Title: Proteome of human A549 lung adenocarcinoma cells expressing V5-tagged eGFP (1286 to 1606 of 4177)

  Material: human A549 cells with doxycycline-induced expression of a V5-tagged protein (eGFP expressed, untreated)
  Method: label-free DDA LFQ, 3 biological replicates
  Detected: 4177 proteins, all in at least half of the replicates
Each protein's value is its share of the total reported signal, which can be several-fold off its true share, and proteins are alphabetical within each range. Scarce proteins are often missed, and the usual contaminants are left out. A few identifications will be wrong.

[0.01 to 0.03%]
  ABCF2 – ATP-binding cassette sub-family F member 2 [Q9UG63]
  ABHD11 – sn-1-specific diacylglycerol lipase ABHD11 [Q8NFV4]
  ACACA – Acetyl-CoA carboxylase 1 [Q13085]
  ACAD9 – Complex I assembly factor ACAD9, mitochondrial [Q9H845]
  ACBD5 – Acyl-CoA-binding domain-containing protein 5 [Q5T8D3]
  ACO1 – Cytoplasmic aconitate hydratase [P21399]
  ACOT9 – Acyl-coenzyme A thioesterase 9, mitochondrial [Q9Y305]
  ACP1 – Low molecular weight phosphotyrosine protein phosphatase [P24666]
  ADPGK – ADP-dependent glucokinase [Q9BRR6]
  ADSS2 – Adenylosuccinate synthetase isozyme 2 [P30520]
  AIP – AH receptor-interacting protein [O00170]
  AKR1A1 – Aldo-keto reductase family 1 member A1 [P14550]
  ANKFY1 – Rabankyrin-5 [Q9P2R3]
  ANXA3 – Annexin A3 [P12429]
  AP2A2 – AP-2 complex subunit alpha-2 [O94973]
  APRT – Adenine phosphoribosyltransferase [P07741]
  ARHGAP1 – Rho GTPase-activating protein 1 [Q07960]
  ARPC1A – Actin-related protein 2/3 complex subunit 1A [Q92747]
  ARPC5 – Actin-related protein 2/3 complex subunit 5 [O15511]
  ARPP19 – cAMP-regulated phosphoprotein 19 [P56211]
  ARRB1 – Beta-arrestin-1 [P49407]
  ATAD1 – Outer mitochondrial transmembrane helix translocase [Q8NBU5]
  ATL2 – Atlastin-2 [Q8NHH9]
  ATP6V0C – V-type proton ATPase 16 kDa proteolipid subunit c [P27449]
  ATP6V0D1 – V-type proton ATPase subunit d 1 [P61421]
  ATP6V1B2 – V-type proton ATPase subunit B, brain isoform [P21281]
  B4GALT4 – Beta-1,4-galactosyltransferase 4 [O60513]
  BAIAP2L1 – BAR/IMD domain-containing adapter protein 2-like 1 [Q9UHR4]
  BCAT2 – Branched-chain-amino-acid aminotransferase, mitochondrial [O15382]
  BCCIP – BRCA2 and CDKN1A-interacting protein [Q9P287]
  BLMH – Bleomycin hydrolase [Q13867]
  BLVRA – Biliverdin reductase A [P53004]
  BRD4 – Bromodomain-containing protein 4 [O60885]
  BTF3L4 – Transcription factor BTF3 homolog 4 [Q96K17]
  BYSL – Bystin [Q13895]
  CARS1 – Cysteine--tRNA ligase, cytoplasmic [P49589]
  CCAR1 – Cell division cycle and apoptosis regulator protein 1 [Q8IX12]
  CCDC124 – Coiled-coil domain-containing protein 124 [Q96CT7]
  CCDC51 – Mitochondrial potassium channel [Q96ER9]
  CCDC86 – Coiled-coil domain-containing protein 86 [Q9H6F5]
  CDC27 – Cell division cycle protein 27 homolog [P30260]
  CFL2 – Cofilin-2 [Q9Y281]
  CHMP1B – Charged multivesicular body protein 1b [Q7LBR1]
  CHP1 – Calcineurin B homologous protein 1 [Q99653]
  CHTOP – Chromatin target of PRMT1 protein [Q9Y3Y2]
  CIAO1 – Probable cytosolic iron-sulfur protein assembly protein CIAO1 [O76071]
  CKAP5 – Cytoskeleton-associated protein 5 [Q14008]
  CLTB – Clathrin light chain B [P09497]
  CLUH – Clustered mitochondria protein homolog [O75153]
  CMPK1 – UMP-CMP kinase [P30085]
  COA4 – Cytochrome c oxidase assembly factor 4 homolog, mitochondrial [Q9NYJ1]
  COPB2 – Coatomer subunit beta' [P35606]
  COPS3 – COP9 signalosome complex subunit 3 [Q9UNS2]
  COPZ1 – Coatomer subunit zeta-1 [P61923]
  COX20 – Cytochrome c oxidase assembly protein COX20, mitochondrial [Q5RI15]
  CPNE3 – Copine-3 [O75131]
  CPSF2 – Cleavage and polyadenylation specificity factor subunit 2 [Q9P2I0]
  CPSF7 – Cleavage and polyadenylation specificity factor subunit 7 [Q8N684]
  CRAT – Carnitine O-acetyltransferase [P43155]
  CSTF1 – Cleavage stimulation factor subunit 1 [Q05048]
  CSTF2 – Cleavage stimulation factor subunit 2 [P33240]
  CTBP2 – C-terminal-binding protein 2 [P56545]
  CTNNB1 – Catenin beta-1 [P35222]
  CYP24A1 – 1,25-dihydroxyvitamin D(3) 24-hydroxylase, mitochondrial [Q07973]
  DAP3 – Small ribosomal subunit protein mS29 [P51398]
  DBNL – Drebrin-like protein [Q9UJU6]
  DCTN1 – Dynactin subunit 1 [Q14203]
  DECR2 – Peroxisomal 2,4-dienoyl-CoA reductase [(3E)-enoyl-CoA-producing] [Q9NUI1]
  DEK – Protein DEK [P35659]
  DERL1 – Derlin-1 [Q9BUN8]
  DNAJB12 – DnaJ homolog subfamily B member 12 [Q9NXW2]
  DNM2 – Dynamin-2 [P50570]
  DPM3 – Dolichol-phosphate mannosyltransferase subunit 3 [Q9P2X0]
  DRG1 – Developmentally-regulated GTP-binding protein 1 [Q9Y295]
  DSP – Desmoplakin [P15924]
  DYNC1LI1 – Cytoplasmic dynein 1 light intermediate chain 1 [Q9Y6G9]
  DYNC1LI2 – Cytoplasmic dynein 1 light intermediate chain 2 [O43237]
  EARS2 – Nondiscriminating glutamyl-tRNA synthetase EARS2, mitochondrial [Q5JPH6]
  ECI2 – Enoyl-CoA delta isomerase 2 [O75521]
  EFHD2 – EF-hand domain-containing protein D2 [Q96C19]
  EGFR – Epidermal growth factor receptor [P00533]
  EGLN1 – Egl nine homolog 1 [Q9GZT9]
  EIF2A – Eukaryotic translation initiation factor 2A [Q9BY44]
  ELAC2 – Zinc phosphodiesterase ELAC protein 2 [Q9BQ52]
  ENAH – Protein enabled homolog [Q8N8S7]
  ERP29 – Endoplasmic reticulum resident protein 29 [P30040]
  ERP44 – Endoplasmic reticulum resident protein 44 [Q9BS26]
  FAHD1 – Oxaloacetate tautomerase FAHD1, mitochondrial [Q6P587]
  FAHD2A/FAHD2B – Oxaloacetate tautomerase FAHD2A, mitochondrial [Q96GK7]
  FAM120A – Constitutive coactivator of PPAR-gamma-like protein 1 [Q9NZB2]
  FAM162A – Protein FAM162A [Q96A26]
  FKBP10 – Peptidyl-prolyl cis-trans isomerase FKBP10 [Q96AY3]
  FLOT1 – Flotillin-1 [O75955]
  FSCN1 – Fascin [Q16658]
  GAA – Lysosomal alpha-glucosidase [P10253]
  GBE1 – 1,4-alpha-glucan-branching enzyme [Q04446]
  GET3 – ATPase GET3 [O43681]
  GGT1/GGT3P/GGT2P – Glutathione hydrolase 1 proenzyme [P19440]
  GIGYF2 – GRB10-interacting GYF protein 2 [Q6Y7W6]
  GIPC1 – PDZ domain-containing protein GIPC1 [O14908]
  GLB1 – Beta-galactosidase [P16278]
  GLDC – Glycine dehydrogenase (decarboxylating), mitochondrial [P23378]
  GLRX5 – Glutaredoxin-related protein 5, mitochondrial [Q86SX6]
  GNB1 – Guanine nucleotide-binding protein G(I)/G(S)/G(T) subunit beta-1 [P62873]
  GNL3 – Guanine nucleotide-binding protein-like 3 [Q9BVP2]
  GOPC – Golgi-associated PDZ and coiled-coil motif-containing protein [Q9HD26]
  H2AC20/H2AC18 – Histone H2A type 2-C [Q16777]
  HCFC1 – Host cell factor 1 [P51610]
  HDGFL2 – Hepatoma-derived growth factor-related protein 2 [Q7Z4V5]
  HDHD5 – Haloacid dehalogenase-like hydrolase domain-containing 5 [Q9BXW7]
  HEXA – Beta-hexosaminidase subunit alpha [P06865]
  HS1BP3 – HCLS1-binding protein 3 [Q53T59]
  HSPBP1 – Hsp70-binding protein 1 [Q9NZL4]
  IDH3G – Isocitrate dehydrogenase [NAD] subunit gamma, mitochondrial [P51553]
  IGBP1 – Immunoglobulin-binding protein 1 [P78318]
  IKBIP – Inhibitor of nuclear factor kappa-B kinase-interacting protein [Q70UQ0]
  ILVBL – 2-hydroxyacyl-CoA lyase 2 [A1L0T0]
  ISOC2 – Isochorismatase domain-containing protein 2 [Q96AB3]
  KPNA1 – Importin subunit alpha-5 [P52294]
  LAMTOR3 – Ragulator complex protein LAMTOR3 [Q9UHA4]
  LARP1 – La-related protein 1 [Q6PKG0]
  LARP4 – La-related protein 4 [Q71RC2]
  LCLAT1 – Lysocardiolipin acyltransferase 1 [Q6UWP7]
  LGALS3 – Galectin-3 [P17931]
  LMO7 – LIM domain only protein 7 [Q8WWI1]
  LSM8 – U6 snRNA-associated Sm-like protein LSm8 [O95777]
  M6PR – Cation-dependent mannose-6-phosphate receptor [P20645]
  MACROH2A2 – Core histone macro-H2A.2 [Q9P0M6]
  MAPK1 – Mitogen-activated protein kinase 1 [P28482]
  MAT2B – Methionine adenosyltransferase 2 subunit beta [Q9NZL9]
  MCTS1 – Malignant T-cell-amplified sequence 1 [Q9ULC4]
  MCU – Calcium uniporter protein, mitochondrial [Q8NE86]
  ME2 – NAD-dependent malic enzyme, mitochondrial [P23368]
  MOGS – Mannosyl-oligosaccharide glucosidase [Q13724]
  MPZL1 – Myelin protein zero-like protein 1 [O95297]
  MRPL13 – Large ribosomal subunit protein uL13m [Q9BYD1]
  MRPL15 – Large ribosomal subunit protein uL15m [Q9P015]
  MRPL19 – Large ribosomal subunit protein bL19m [P49406]
  MRPL23 – Large ribosomal subunit protein uL23m [Q16540]
  MRPL30 – Large ribosomal subunit protein uL30m [Q8TCC3]
  MRPL37 – Large ribosomal subunit protein mL37 [Q9BZE1]
  MRPL44 – Large ribosomal subunit protein mL44 [Q9H9J2]
  MRPL50 – Large ribosomal subunit protein mL50 [Q8N5N7]
  MRPS12 – Small ribosomal subunit protein uS12m [O15235]
  MRPS14 – Small ribosomal subunit protein uS14m [O60783]
  MRPS16 – Small ribosomal subunit protein bS16m [Q9Y3D3]
  MRPS18B – Small ribosomal subunit protein mS40 [Q9Y676]
  MRPS22 – Small ribosomal subunit protein mS22 [P82650]
  MRPS28 – Small ribosomal subunit protein bS1m [Q9Y2Q9]
  MRPS35 – Small ribosomal subunit protein mS35 [P82673]
  MRPS6 – Small ribosomal subunit protein bS6m [P82932]
  MSH6 – DNA mismatch repair protein Msh6 [P52701]
  MTA2 – Metastasis-associated protein MTA2 [O94776]
  MTCL1 – Microtubule cross-linking factor 1 [Q9Y4B5]
  MYH10 – Myosin-10 [P35580]
  NAA10 – N-alpha-acetyltransferase 10 [P41227]
  NCBP1 – Nuclear cap-binding protein subunit 1 [Q09161]
  NDUFA9 – NADH dehydrogenase [ubiquinone] 1 alpha subcomplex subunit 9, mitochondrial [Q16795]
  NDUFB1 – NADH dehydrogenase [ubiquinone] 1 beta subcomplex subunit 1 [O75438]
  NDUFS5 – NADH dehydrogenase [ubiquinone] iron-sulfur protein 5 [O43920]
  NFS1 – Cysteine desulfurase [Q9Y697]
  NGDN – Neuroguidin [Q8NEJ9]
  NIBAN2 – Protein Niban 2 [Q96TA1]
  NIP7 – 60S ribosome subunit biogenesis protein NIP7 homolog [Q9Y221]
  NKRF – NF-kappa-B-repressing factor [O15226]
  NOP53 – Ribosome biogenesis protein NOP53 [Q9NZM5]
  NOP9 – Nucleolar protein 9 [Q86U38]
  NPLOC4 – Nuclear protein localization protein 4 homolog [Q8TAT6]
  NSDHL – Sterol-4-alpha-carboxylate 3-dehydrogenase, decarboxylating [Q15738]
  NSUN2 – RNA cytosine C(5)-methyltransferase NSUN2 [Q08J23]
  NUCB2 – Nucleobindin-2 [P80303]
  NUFIP2 – FMR1-interacting protein NUFIP2 [Q7Z417]
  NUP133 – Nuclear pore complex protein Nup133 [Q8WUM0]
  NUP210 – Nuclear pore membrane glycoprotein 210 [Q8TEM1]
  NUP35 – Nucleoporin NUP35 [Q8NFH5]
  NUP98 – Nuclear pore complex protein Nup98-Nup96 [P52948]
  OVCA2 – Esterase OVCA2 [Q8WZ82]
  OXA1L – Mitochondrial inner membrane protein OXA1L [Q15070]
  PAFAH1B1 – Platelet-activating factor acetylhydrolase IB subunit beta [P43034]
  PAFAH1B2 – Platelet-activating factor acetylhydrolase IB subunit alpha2 [P68402]
  PALLD – Palladin [Q8WX93]
  PBK – Lymphokine-activated killer T-cell-originated protein kinase [Q96KB5]
  PCK2 – Phosphoenolpyruvate carboxykinase [GTP], mitochondrial [Q16822]
  PCMT1 – Protein-L-isoaspartate(D-aspartate) O-methyltransferase [P22061]
  PDAP1 – 28 kDa heat- and acid-stable phosphoprotein [Q13442]
  PDS5B – Sister chromatid cohesion protein PDS5 homolog B [Q9NTI5]
  PELP1 – Proline-, glutamic acid- and leucine-rich protein 1 [Q8IZL8]
  PGLS – 6-phosphogluconolactonase [O95336]
  PGM1 – Phosphoglucomutase-1 [P36871]
  PHF6 – PHD finger protein 6 [Q8IWS0]
  PHPT1 – 14 kDa phosphohistidine phosphatase [Q9NRX4]
  PIGS – GPI-anchor transamidase component PIGS [Q96S52]
  PLOD2 – Procollagen-lysine,2-oxoglutarate 5-dioxygenase 2 [O00469]
  PLRG1 – Pleiotropic regulator 1 [O43660]
  PMPCA – Mitochondrial-processing peptidase subunit alpha [Q10713]
  POLR2B – DNA-directed RNA polymerase II subunit RPB2 [P30876]
  POLR2H – DNA-directed RNA polymerases I, II, and III subunit RPABC3 [P52434]
  PPIL1 – Peptidyl-prolyl cis-trans isomerase-like 1 [Q9Y3C6]
  PPME1 – Protein phosphatase methylesterase 1 [Q9Y570]
  PPP1R10 – Serine/threonine-protein phosphatase 1 regulatory subunit 10 [Q96QC0]
  PPP4R2 – Serine/threonine-protein phosphatase 4 regulatory subunit 2 [Q9NY27]
  PRMT1 – Protein arginine N-methyltransferase 1 [Q99873]
  PRMT5 – Protein arginine N-methyltransferase 5 [O14744]
  PRPF4 – U4/U6 small nuclear ribonucleoprotein Prp4 [O43172]
  PRPS2 – Ribose-phosphate pyrophosphokinase 2 [P11908]
  PRPSAP2 – Phosphoribosyl pyrophosphate synthase-associated protein 2 [O60256]
  PSAP – Prosaposin [P07602]
  PSMD3 – 26S proteasome non-ATPase regulatory subunit 3 [O43242]
  PSMD5 – 26S proteasome non-ATPase regulatory subunit 5 [Q16401]
  PSME3 – Proteasome activator complex subunit 3 [P61289]
  PSPH – Phosphoserine phosphatase [P78330]
  PTBP3 – Polypyrimidine tract-binding protein 3 [O95758]
  PTCD3 – Small ribosomal subunit protein mS39 [Q96EY7]
  PTGES2 – Prostaglandin E synthase 2 [Q9H7Z7]
  PTRH2 – Peptidyl-tRNA hydrolase 2, mitochondrial [Q9Y3E5]
  PVR – Poliovirus receptor [P15151]
  PWP1 – Periodic tryptophan protein 1 homolog [Q13610]
  PWP2 – Periodic tryptophan protein 2 homolog [Q15269]
  RAB11FIP1 – Rab11 family-interacting protein 1 [Q6WKZ4]
  RAB18 – Ras-related protein Rab-18 [Q9NP72]
  RAB21 – Ras-related protein Rab-21 [Q9UL25]
  RAD21 – Double-strand-break repair protein rad21 homolog [O60216]
  RAD50 – DNA repair protein RAD50 [Q92878]
  RAE1 – mRNA export factor RAE1 [P78406]
  RDH11 – Retinol dehydrogenase 11 [Q8TC12]
  RDH14 – Retinol dehydrogenase 14 [Q9HBH5]
  RECQL5 – ATP-dependent DNA helicase Q5 [O94762]
  RER1 – Protein RER1 [O15258]
  RHOT2 – Mitochondrial Rho GTPase 2 [Q8IXI1]
  RNH1 – Ribonuclease inhibitor [P13489]
  RNPS1 – RNA-binding protein with serine-rich domain 1 [Q15287]
  RPA3 – Replication protein A 14 kDa subunit [P35244]
  RPL22L1 – Ribosomal protein eL22-like [Q6P5R6]
  RPL26L1 – Ribosomal protein uL24-like [Q9UNX3]
  RRP1B – Ribosomal RNA processing protein 1 homolog B [Q14684]
  RRP7A – Ribosomal RNA-processing protein 7 homolog A [Q9Y3A4]
  RRS1 – Ribosome biogenesis regulatory protein homolog [Q15050]
  SARNP – SAP domain-containing ribonucleoprotein [P82979]
  SART3 – Spliceosome associated factor 3, U4/U6 recycling protein [Q15020]
  SCAMP2 – Secretory carrier-associated membrane protein 2 [O15127]
  SCARB2 – Lysosome membrane protein 2 [Q14108]
  SCCPDH – Saccharopine dehydrogenase-like oxidoreductase [Q8NBX0]
  SCFD1 – Sec1 family domain-containing protein 1 [Q8WVM8]
  SDCBP – Syntenin-1 [O00560]
  SDF4 – 45 kDa calcium-binding protein [Q9BRK5]
  SEC16A – Protein transport protein Sec16A [O15027]
  SEC22B – Vesicle-trafficking protein SEC22b [O75396]
  SEC23IP – SEC23-interacting protein [Q9Y6Y8]
  SEC31A – Protein transport protein Sec31A [O94979]
  SF3B6 – Splicing factor 3B subunit 6 [Q9Y3B4]
  SFXN3 – Sideroflexin-3 [Q9BWM7]
  SLC25A13 – Electrogenic aspartate/glutamate antiporter SLC25A13, mitochondrial [Q9UJS0]
  SLC29A1 – Equilibrative nucleoside transporter 1 [Q99808]
  SLC2A3/SLC2A14 – Solute carrier family 2, facilitated glucose transporter member 3 [P11169]
  SLC30A1 – Proton-coupled zinc antiporter SLC30A1 [Q9Y6M5]
  SLC35A4 – SLC35A4 upstream open reading frame protein [L0R6Q1]
  SLC6A6 – Sodium- and chloride-dependent taurine transporter [P31641]
  SLC7A11 – Cystine/glutamate transporter [Q9UPY5]
  SMC1A – Structural maintenance of chromosomes protein 1A [Q14683]
  SMC4 – Structural maintenance of chromosomes protein 4 [Q9NTJ3]
  SNX5 – Sorting nexin-5 [Q9Y5X3]
  SPAG9 – C-Jun-amino-terminal kinase-interacting protein 4 [O60271]
  SPR – Sepiapterin reductase [P35270]
  SRM – Spermidine synthase [P19623]
  SRP68 – Signal recognition particle subunit SRP68 [Q9UHB9]
  SRP72 – Signal recognition particle subunit SRP72 [O76094]
  SRPRB – Signal recognition particle receptor subunit beta [Q9Y5M8]
  SRRM1 – Serine/arginine repetitive matrix protein 1 [Q8IYB3]
  SRSF10 – Serine/arginine-rich splicing factor 10 [O75494]
  SRSF11 – Serine/arginine-rich splicing factor 11 [Q05519]
  SSR1 – Translocon-associated protein subunit alpha [P43307]
  STAT3 – Signal transducer and activator of transcription 3 [P40763]
  STX5 – Syntaxin-5 [Q13190]
  SUPT5H – Transcription elongation factor SPT5 [O00267]
  SYAP1 – Synapse-associated protein 1 [Q96A49]
  SYNJ2BP – Synaptojanin-2-binding protein [P57105]
  TAX1BP3 – Tax1-binding protein 3 [O14907]
  TBL1XR1 – F-box-like/WD repeat-containing protein TBL1XR1 [Q9BZK7]
  TCEA1 – Transcription elongation factor A protein 1 [P23193]
  TCOF1 – Treacle protein [Q13428]
  TFAM – Transcription factor A, mitochondrial [Q00059]
  TIAL1 – Nucleolysin TIAR [Q01085]
  TIMM17A – Mitochondrial import inner membrane translocase subunit Tim17-A [Q99595]
  TIMM44 – Mitochondrial import inner membrane translocase subunit TIM44 [O43615]
  TIPRL – TIP41-like protein [O75663]
  TMED3 – Transmembrane emp24 domain-containing protein 3 [Q9Y3Q3]
  TMED9 – Transmembrane emp24 domain-containing protein 9 [Q9BVK6]
  TMEM11 – Transmembrane protein 11, mitochondrial [P17152]
  TMT1B – Thiol S-methyltransferase TMT1B [Q6UX53]
  TMX4 – Thioredoxin-related transmembrane protein 4 [Q9H1E5]
  TRIM25 – E3 ubiquitin/ISG15 ligase TRIM25 [Q14258]
  TRIOBP – TRIO and F-actin-binding protein [Q9H2D6]
  TRMT10C – tRNA methyltransferase 10 homolog C [Q7L0Y3]
  TTLL12 – Tubulin--tyrosine ligase-like protein 12 [Q14166]
  TUBB4A – Tubulin beta-4A chain [P04350]
  TUBB6 – Tubulin beta-6 chain [Q9BUF5]
  TWF1 – Twinfilin-1 [Q12792]
  U2SURP – U2 snRNP-associated SURP motif-containing protein [O15042]
  UBAP2L – Ubiquitin-associated protein 2-like [Q14157]
  UBE2M – NEDD8-conjugating enzyme Ubc12 [P61081]
  UBE2S – Ubiquitin-conjugating enzyme E2 S [Q16763]
  UBR4 – E3 ubiquitin-protein ligase UBR4 [Q5T4S7]
  UCK2 – Uridine-cytidine kinase 2 [Q9BZX2]
  UQCRH/UQCRHL – Cytochrome b-c1 complex subunit 6, mitochondrial [P07919]
  USO1 – General vesicular transport factor p115 [O60763]
  USP14 – Ubiquitin carboxyl-terminal hydrolase 14 [P54578]
  USP7 – Ubiquitin carboxyl-terminal hydrolase 7 [Q93009]
  UTP4 – U3 small nucleolar RNA-associated protein 4 homolog [Q969X6]
  VBP1 – Prefoldin subunit 3 [P61758]
  VRK1 – Serine/threonine-protein kinase VRK1 [Q99986]
  WDR12 – Ribosome biogenesis protein WDR12 [Q9GZL7]
  WDR18 – WD repeat-containing protein 18 [Q9BV38]
  WDR77 – Methylosome protein WDR77 [Q9BQA1]
  YARS1 – Tyrosine--tRNA ligase, cytoplasmic [P54577]
  YARS2 – Tyrosine--tRNA ligase, mitochondrial [Q9Y2Z4]
  ZC3H14 – Zinc finger CCCH domain-containing protein 14 [Q6PJT7]
  ZC3HAV1 – Zinc finger CCCH-type antiviral protein 1 [Q7Z2W4]
  ZFR – Zinc finger RNA-binding protein [Q96KR1]
  ZNF326 – DBIRD complex subunit ZNF326 [Q5BKZ1]
  ZNF638 – Zinc finger protein 638 [Q14966]
  ZYX – Zyxin [Q15942]